Homo sapiens FABP1 – Fatty acid-binding protein, liver

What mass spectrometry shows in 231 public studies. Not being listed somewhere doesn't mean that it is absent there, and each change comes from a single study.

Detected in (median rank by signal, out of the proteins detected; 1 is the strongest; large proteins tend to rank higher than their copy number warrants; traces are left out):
- intestinal organoid monolayers (Homo sapiens with microbial community) [#1 of 6300 (1 study)]
- jejunal enterocytes [#2 of 6200 (1 study)]
- colon goblet cells [#5 of 6800 (1 study)]
- jejunal mucosa [#5 of 6400 (1 study)]
- jejunum [#1 of 160 (1 study)]
- liver metastasis [#7 of 7000 (1 study)]
- primary hepatocytes [#8 of 4900 (3 studies, 4 to 12)]
- duodenum [#8 of 1500 (1 study)]
- ileum [#13 of 3500 (1 study)]
- liver [#15 of 4700 (20 studies, middle half 8 to 30)]
- small intestine epithelium [#7 of 890 (1 study)]
- hepatocyte spheroids [#14 of 3200 (3 studies, 4 to 39)]
- bile [#20 of 2000 (2 studies, 16 to 25)]
- rectal cancer [#29 of 4000 (1 study)]
- C3A cells [#27 of 3400 (1 study)]
- hepatocytes [#28 of 3500 (7 studies, 4 to 54)]
- liver perfusate [#9 of 170 (1 study)]
- intestinal epithelial cell monolayers [#56 of 5500 (1 study)]
- colon organoids [#51 of 3300 (3 studies, 19 to 170)]
- 3D intestinal model (Homo sapiens with Entamoeba histolytica) [#31 of 1200 (1 study)]
- ileal surface epithelium [#31 of 1100 (1 study)]
- colon mucosa [#60 of 3700 (4 studies, 33 to 82)]
- choroid plexus organoids [#87 of 6300 (1 study)]
- colorectal tumor [#75 of 4000 (5 studies, 31 to 640)]
- colorectal cancer organoids [#96 of 6200 (3 studies, 14 to 340)]
- liver microtissues [#50 of 1300 (1 study)]
- colorectal adenoma [#100 of 5200 (2 studies, 36 to 170)]
- Huh7 cells (Homo sapiens with SARS coronavirus) [#130 of 6500 (1 study)]
- Huh-7 Lunet cells [#83 of 2700 (1 study)]
- patient-derived tumoroids [#150 of 6600 (1 study)]
- HepAD38 cells [#120 of 4400 (1 study)]
- 3D intestinal model [#65 of 1100 (1 study)]
- metastatic pancreatic ductal adenocarcinoma tumor [#170 of 7000 (1 study)]
- intestine [#100 of 2400 (2 studies, 18 to 190)]
- terminal ileum [#87 of 1500 (1 study)]
- ascending colon [#120 of 2300 (1 study)]
- liver spheroids [#150 of 3700 (2 studies, 120 to 190)]
- colon [#170 of 4300 (9 studies, middle half 65 to 280)]
- jejunal enteroids [#210 of 6700 (1 study)]
- HepG2 cells [#210 of 6400 (18 studies, middle half 70 to 450)]
- olfactory mucosa [#170 of 3300 (1 study)]
- HepaRG cells [#140 of 2200 (3 studies, 64 to 350)]
- kidney tubules [#230 of 5000 (1 study)]
- kidney [#190 of 2700 (8 studies, middle half 150 to 310)]
- pancreatic duct-like organoids [#300 of 5200 (2 studies, 88 to 500)]
- kidney tubulointerstitium [#340 of 6800 (1 study)]
- SW1463 cells [#400 of 8600 (1 study)]
- enteroids [#350 of 6300 (1 study)]
- appendix [#210 of 2000 (1 study)]
- Huh7 cells [#410 of 6900 (11 studies, middle half 240 to 970)]
- feces [#130 of 610 (1 study)]
- Caco-2 cells [#320 of 3600 (6 studies, 23 to 2100)]
- amniotic fluid [#220 of 1700 (2 studies, 140 to 300)]
- kidney cortex [#380 of 4600 (2 studies, 250 to 500)]
- Huh7 cells (Homo sapiens with Severe acute respiratory syndrome coronavirus 2) [#490 of 7600 (1 study)]
- LS1034 cells [#500 of 7900 (1 study)]
- VL-17A cells [#450 of 6100 (1 study)]
- kidney perfusate [#100 of 310 (1 study)]
- Huh7 cells (Homo sapiens with MERS coronavirus) [#480 of 6900 (1 study)]
- proximal colon [#230 of 1600 (1 study)]
- stool [#140 of 370 (1 study)]
- Huh1 cells [#570 of 5900 (2 studies, 74 to 1100)]
- Caco-2 cells (Homo sapiens with Severe acute respiratory syndrome coronavirus 2) [#540 of 5100 (4 studies, 110 to 2200)]
- coronary artery [#220 of 880 (1 study)]
- thrombus [#390 of 2300 (1 study)]
- hepatic progenitor cells [#500 of 3400 (1 study)]
- glomeruli [#560 of 4000 (2 studies, 200 to 920)]
- hepatocyte-like cells [#520 of 3300 (1 study)]
- distal colon [#370 of 1600 (1 study)]
- urine [#360 of 1500 (9 studies, middle half 280 to 410)]
- surgical drain fluid [#390 of 1700 (1 study)]
- tubulointerstitium [#350 of 1300 (1 study)]
- Huh7 xenograft tumor (Homo sapiens with Mus musculus) [#650 of 4400 (1 study)]
- bile duct [#770 of 4600 (1 study)]
- colon submucosa/wall [#640 of 3000 (1 study)]
- dermal interstitial fluid [#360 of 900 (1 study)]
- cerebral organoids [#1100 of 4700 (5 studies, 550 to 2200)]
- visceral adipose tissue [#790 of 2500 (1 study)]
- pancreatic β-like cell spheroids [#780 of 2400 (1 study)]
- stem cell-derived islets [#1200 of 4700 (1 study)]
- trigeminal ganglion [#820 of 2300 (1 study)]
- transplanted colon organoids [#1200 of 4700 (1 study)]
- Hep3B2.1-7 cells [#1500 of 6600 (1 study)]
- teratoma [#1100 of 3400 (1 study)]
- blood plasma [#560 of 840 (1 study)]
- glomerulus [#840 of 1800 (4 studies, 66 to 1200)]
- gastric cancer cell lines [#1800 of 7500 (1 study)]
- brainstem [#1500 of 4000 (1 study)]
- CD4+CCR6+ T cells [#1700 of 5000 (1 study)]
- olfactory bulb [#1400 of 3300 (1 study)]
- myocardium [#1400 of 2800 (1 study)]
- cerebellum [#1700 of 3700 (1 study)]
- 293T cells (Homo sapiens with Severe acute respiratory syndrome coronavirus 2) [#2400 of 7600 (1 study)]
- esophagus [#1600 of 3400 (1 study)]
- metastatic tumor [#1300 of 2100 (1 study)]
- LS180 cells [#3000 of 11000 (1 study)]
- thoracic aorta [#2600 of 6800 (1 study)]
- skull [#2400 of 5100 (1 study)]
- GP2d cells [#2700 of 6200 (1 study)]
- hippocampus [#2200 of 4100 (1 study)]
- pancreas [#2000 of 3300 (2 studies, 140 to 3900)]
- pancreatic stellate cells [#2300 of 4200 (1 study)]
- pancreatic tumor [#3200 of 8200 (2 studies, 1600 to 4800)]
- mitral valve [#1900 of 3000 (1 study)]
- adrenal gland [#2100 of 3600 (1 study)]
- telencephalic organoids [#2800 of 5900 (1 study)]
- LS174T cells [#2200 of 3500 (1 study)]
- vertebra [#3200 of 5700 (1 study)]
- breast [#3300 of 5900 (1 study)]
- white matter [#3700 of 6900 (1 study)]
- soleus muscle [#3400 of 5800 (1 study)]
- lentoid bodies [#4300 of 8700 (1 study)]
- Calu-3 cells [#4000 of 7400 (1 study)]
- HT-29 cells [#4200 of 8000 (2 studies, 3600 to 4700)]
- Calu-3 cells (Homo sapiens with Severe acute respiratory syndrome coronavirus 2) [#4000 of 7400 (1 study)]
- THP-1 cells [#4000 of 7100 (1 study)]
- cerebral cortex [#3900 of 5600 (1 study)]
- pancreatic neuroendocrine neoplasm [#4500 of 7000 (1 study)]
- SW620 cells [#4900 of 7200 (1 study)]
- SK-MEL-28 cells [#6200 of 11000 (1 study)]

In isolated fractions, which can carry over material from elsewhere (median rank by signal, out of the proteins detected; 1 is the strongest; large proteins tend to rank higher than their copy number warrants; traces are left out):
- liver, S9 fraction [#2 of 850 (1 study)]
- liver, RIPA-soluble fraction [#11 of 2200 (1 study)]
- primary hepatocytes, culture medium [#7 of 870 (1 study)]
- blood, depleted of abundant proteins [#31 of 1100 (1 study)]
- HepG2 cells, culture medium [#33 of 1100 (1 study)]
- liver, microsomes [#74 of 3800 (1 study)]
- liver, low-speed pellet [#75 of 3600 (1 study)]
- LS1034 cells, culture medium [#120 of 5700 (1 study)]
- Caco-2 cells, culture medium [#78 of 2100 (2 studies, 57 to 100)]
- liver, RIPA-insoluble fraction [#81 of 1600 (1 study)]
- HepaRG cells, culture medium [#52 of 260 (1 study)]
- DiFi cells, supermeres [#110 of 1100 (2 studies, 49 to 170)]
- amniotic fluid, extracellular vesicles [#200 of 3400 (3 studies, 61 to 210)]
- blood serum, depleted of abundant proteins [#230 of 1100 (1 study)]
- glomerulus, cellular fraction [#360 of 2300 (1 study)]
- urine, extracellular vesicles [#340 of 1700 (3 studies, 120 to 430)]
- Caco-2 cells, extracellular vesicles [#370 of 1700 (1 study)]
- colorectal cancer organoids, culture medium [#560 of 3700 (1 study)]
- Huh7 cells, culture medium [#360 of 1400 (1 study)]
- virions (Zaire ebolavirus with Homo sapiens) [#580 of 3300 (1 study)]
- blood plasma, depleted of abundant proteins [#470 of 2000 (2 studies, 180 to 770)]
- SW480 cells, culture medium [#1200 of 5100 (1 study)]

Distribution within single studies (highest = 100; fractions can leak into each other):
- liver cancer cell lines 100, large intestine cancer cell lines 48, thyroid cancer cells 5, skin cancer cell lines 5, down to pleura cancer cell lines 4
- hepatocytes 100, Kupffer cells 7, hepatic stellate cells 1
- HuH-1 cells 100, Huh7 cells 45, HepG2 cells 32, Hep3B cells 31, down to HLF cells 1
- HepG2 cells 100, K562 cells 1, Jurkat cells 1, MCF7 cells 1, down to U2OS cells 1
- HuH-1 cells 100, Huh7 cells 44, HepG2 cells 32, Hep3B cells 31, down to HLF cells 1
- fractions of DiFi cells: extracellular vesicles 100, heavy extracellular vesicles 59, non-vesicular fraction 37
- terminal ileum 100, proximal colon 29, distal colon 9
- fractions of MDA-MB-231 cells: large extracellular vesicles 100, motile vesicles 18, blebbisomes 9, small extracellular vesicles 6

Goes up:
- Entamoeba histolytica infection vs uninfected — 3D intestinal tissue model of human colon — 2.4-fold (n=3)
- differentiated cells vs stem cells — differentiated epithelial cells of human colon organoids grown in vitro vs stem cells of human colon organoids grown in vitro — 5-fold (n=3)
- goblet cells vs stem cells — goblet cells of human colon organoids grown in vitro vs stem cells of human colon organoids grown in vitro — 2.2-fold (n=3)
- IKKα knockout vs wild type — human colorectal cancer patient-derived organoid cells — quantified only in IKKα knockout (n=3)
- Barrett's esophagus vs normal esophagus — esophageal biopsies from humans — 10-fold (n=5)
- elafibranor (5x Cmax, 7 days) vs DMSO vehicle — 3D spheroids of primary human hepatocytes — 2.5-fold (n=5)
- 5 uM alpha-amanitin (24 h) vs DMSO control — secretome (conditioned medium) of human Huh-7 cells — 1.5-fold (n=2)
- Zika virus infection vs mock, in empty-vector control cells — human Huh7.5 hepatoma cells transduced with lentivirus — 2.5-fold (n=4)
- dengue virus 2 infection vs mock, in empty-vector control cells — human Huh7.5 hepatoma cells transduced with lentivirus — 1.9-fold (n=5)
- day 11 of differentiation vs day 0 iPSCs — human Ff-I01 iPSCs differentiated into hepatocyte-like cells in 2D culture — 5.2-fold (n=3)
- day 13 of differentiation vs day 0 iPSCs — human Ff-I01 iPSCs differentiated into hepatocyte-like cells in 2D culture — 8.8-fold (n=3)
- day 17 of differentiation vs day 0 iPSCs — human Ff-I01 iPSCs differentiated into hepatocyte-like cells in 2D culture — 110-fold (n=2)
- day 21 of differentiation vs day 0 iPSCs — human Ff-I01 iPSCs differentiated into hepatocyte-like cells in 2D culture — 670-fold (n=3)
- basal-out suspension culture vs Matrigel culture, both in differentiation medium for 6 days — human jejunal enteroids derived from adult stem cells — 20-fold (n=4)
- apical-out suspension culture vs Matrigel culture, both in differentiation medium for 6 days — human jejunal enteroids derived from adult stem cells — 30-fold (n=4)
- hepatocellular carcinoma vs intrahepatic cholangiocarcinoma on normal liver — fresh-frozen tumour tissue from patients with liver or bile duct cancers — 13-fold (n=6)
- BCL2 inhibitor (72 h) vs DMSO — human high-grade serous ovarian cancer cells — 3.3-fold (n=3)
- day 59 duct-like organoids vs day 13 pancreatic progenitors — pancreatic cells differentiated in vitro from human embryonic stem cell line HUES8 — 40-fold (n=3)
- hypoxia vs normoxia, both at pH 7.4 — human SW1222 colorectal cancer cells — 2.8-fold (n=3)
- day 60 vs day 40 — intact dorsal forebrain-enriched telencephalic organoids grown from human H9 embryonic stem cells — 2.5-fold (n=3)
- CKD stage 3 vs healthy controls — urine of adult people — 4.8-fold (n=6)
- CKD stage 5 vs healthy controls — urine of adult people — 10-fold (n=6)
- CKD stage 5 vs CKD stage 1 — urine of adult people — 3.6-fold (n=9)
- recipients 4 weeks after transplantation vs donors before transplantation — urine of people in living kidney transplantation — 3.8-fold (n=23)
- recipients 1 year after transplantation vs donors before transplantation — urine of people in living kidney transplantation — 3.5-fold (n=4)

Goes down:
- about 31-33 weeks vs about 20 weeks of gestation — albumin-depleted amniotic fluid from pregnant women — 2.2-fold (n=7)
- term vs second trimester gestation — extracellular vesicles isolated from human amniotic fluid — 8-fold (n=6)
- ulcerative colitis affected area vs control — ascending colon biopsies from pediatric patients — 3.2-fold (n=30)
- 260 weeks of antiviral treatment vs baseline — serum of patients with chronic hepatitis B — 2-fold (n=38)
- day 43 vs day 0 of differentiation — human cerebral organoids derived from stem cells — 4-fold (n=4)
- day 70 vs day 0 of differentiation — human cerebral organoids derived from stem cells — 4.1-fold (n=4)
- day 120 vs day 0 of differentiation — human cerebral organoids derived from stem cells — 3.8-fold (n=4)
- colon tumour vs non-tumour mucosa — extracellular vesicles isolated from the interstitium of human colon tissue — 7.4-fold (n=10)
- colorectal cancer tumor vs adjacent normal tissue — colon tissue from colorectal cancer patients — 3.7-fold (n=45)
- inflamed Crohn's disease vs non-IBD control — colon mucosa from surgical resections of humans — 3.3-fold (n=8)
- colorectal adenocarcinoma vs matched benign colonic mucosa — colorectal adenocarcinoma tissue of colorectal cancer patients vs colonic mucosa of colorectal cancer patients — 3.6-fold (n=15)
- PIM3 overexpression vs empty vector control — stably transduced human cultured cells — 7.7-fold (n=3)
- HSV-1 infection 36 h vs 0 h — human gingival fibroblasts cultured in vitro — 2.2-fold (n=3)
- HSV-1 infection 48 h vs 0 h — human gingival fibroblasts cultured in vitro — 1.8-fold (n=3)
- HSV-1 infection 72 h vs 0 h — human gingival fibroblasts cultured in vitro — 1.7-fold (n=3)
- middle-dose deoxynivalenol vs DMSO vehicle — differentiated human HepaRG hepatocyte-like cells — 2.8-fold (n=4)
- high-dose deoxynivalenol vs DMSO vehicle — differentiated human HepaRG hepatocyte-like cells — 5.4-fold (n=4)
- HNF4A SUMO consensus motif mutant (K365R, D367A) vs wild type, at day 9 — hepatic progenitor cells (day 9 of differentiation) derived from human embryonic stem cells — 1.9-fold (n=4)
- HNF4A DNA-binding domain deletion vs wild type, at day 16 — immature hepatocytes (day 16 of differentiation) derived from human embryonic stem cells — quantified only in Day 16 WT (n=4)
- MERS-CoV infection (24 h) vs mock — human Huh7 hepatoma cells — 1.5-fold (n=3)
- ulcer edge vs paired non-involved tissue — ileal biopsies from patients with Crohn's disease — 2.5-fold (n=8)
- Inflachromene (5 days) vs untreated — proliferative early-passage human IMR90 lung fibroblasts — 7.7-fold (n=3)
- Crohn's disease vs healthy control — intestinal biopsies (ileum or colon) from newly diagnosed, treatment-naive patients and healthy controls — 1.8-fold (n=67)
- chromophobe renal cell carcinoma tumour vs adjacent healthy kidney tissue — adjacent non-tumour kidney tissue from patients with chromophobe renal cell carcinoma — quantified only in healthy kidney (n=10)
- diabetic kidney disease vs non-diseased kidney — formalin-fixed paraffin-embedded kidney explant tissue from humans — 2.5-fold (n=5)
- hepatocellular carcinoma tumor vs adjacent non-tumor tissue — liver tissue from patients with hepatocellular carcinoma — 3.3-fold (n=124)
- hepatocellular carcinoma tumor vs matched adjacent non-tumor tissue — liver tissue of hepatocellular carcinoma patients — 1.9-fold (n=8)
- lymphocyte-rich hepatocellular carcinoma vs adjacent normal tissue — formalin-fixed paraffin-embedded liver tissue from patients with hepatocellular carcinoma — 2.7-fold (n=13)
- hepatocellular carcinoma tumor vs adjacent non-tumorous liver — immune cell-depleted cell pellets (tumor, hepatocyte and stromal cells) from liver tissue of patients with hepatocellular carcinoma — 4.9-fold (n=29)
- severe alcohol-related hepatitis vs healthy liver — RIPA-soluble protein fraction of human liver tissue — 4.3-fold (n=11)
- severe alcohol-related hepatitis vs alcohol-related cirrhosis — RIPA-soluble protein fraction of human liver tissue — 3.1-fold (n=12)
- severe alcohol-related hepatitis vs healthy liver — RIPA-insoluble protein fraction of human liver tissue — 2.7-fold (n=11)
- severe alcohol-related hepatitis vs alcohol-related cirrhosis — RIPA-insoluble protein fraction of human liver tissue — 4.1-fold (n=11)
- palbociclib (7 days) vs DMSO — serum-free culture medium of human MDA-MB-231 breast cancer cells — 1.9-fold (n=3)

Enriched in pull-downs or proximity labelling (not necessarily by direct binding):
- OxPAPC liposome pull-down vs PAPC liposome pull-down, CHAPS eluate — streptavidin-bead pull-downs from pooled human blood plasma — 2.6-fold (n=3)

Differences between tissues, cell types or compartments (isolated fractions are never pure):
- DCX-YFP positive vs negative cells, time point 3 — FACS-sorted cells from human cerebral organoids carrying a DCX-YFP reporter — quantified only in DCX- tp3 (n=3)
- exomeres vs extracellular vesicle pellet, 2D culture — conditioned medium of human DiFi colorectal cancer cells — 9.5-fold lower (n=3)
- supermeres vs extracellular vesicle pellet, 2D culture — conditioned medium of human DiFi colorectal cancer cells — 2.3-fold higher (n=3)
- exomeres vs extracellular vesicle pellet, 3D culture — conditioned medium of human DiFi colorectal cancer cells — 4.1-fold lower (n=3)
- supermeres vs extracellular vesicle pellet, 3D culture — conditioned medium of human DiFi colorectal cancer cells — 3.9-fold higher (n=3)
- non-vesicular fraction vs small EVs — conditioned medium of human DiFi colorectal cancer cells grown in a 3D hollow-fiber bioreactor — 3.2-fold lower (n=4)
- hepatic stellate cells vs hepatocytes — Homo sapiens — 3500-fold lower (n=3)
- HepG2 cells vs PH5CH hepatocytes — Homo sapiens — 170-fold higher (n=3)
- HT-29 cells vs iPSCs — Homo sapiens — 9.8-fold higher (n=3)
- Huh-7 Lunet hepatoma cells vs HEK293 cells — Homo sapiens — quantified only in Huh-7 Lunet (n=4)
- liver sinusoidal endothelial cells vs hepatocytes — Homo sapiens — quantified only in Hepatocytes (n=3)